Plasmodium falciparum PF3D7_1460300 (60S ribosomal protein L29)

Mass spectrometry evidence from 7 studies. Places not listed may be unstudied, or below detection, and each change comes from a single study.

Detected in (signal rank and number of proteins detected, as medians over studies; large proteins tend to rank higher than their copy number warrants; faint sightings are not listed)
- gametocytes [rank 79 of 4300 (1 study)]
- asexual blood stage (Plasmodium falciparum with Homo sapiens) [rank 180 of 5900 (1 study)]
- cultured cells (Plasmodium falciparum with Homo sapiens) [rank 180 of 2500 (1 study)]
- cultured cells [rank 550 of 3900 (2 studies, 200 to 910)]

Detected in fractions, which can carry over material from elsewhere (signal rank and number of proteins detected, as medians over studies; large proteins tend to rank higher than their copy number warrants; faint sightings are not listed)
- gametocytes, 45-60% sucrose fraction [rank 360 of 1700 (1 study)]

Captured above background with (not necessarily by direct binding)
- anti-HA immunoprecipitates from Plasmodium falciparum DiCre clone II3 parasites in human erythrocytes at 16 h post-invasion; PfAP2-P-3HA pull-down vs control pull-down: 3.2-fold (n=3)
- anti-GFP immunoprecipitates from soluble extracts of Plasmodium falciparum 3D7 late trophozoites and schizonts; GEXP15-HA-GFP IP vs parental strain IP: 2.3-fold (n=3)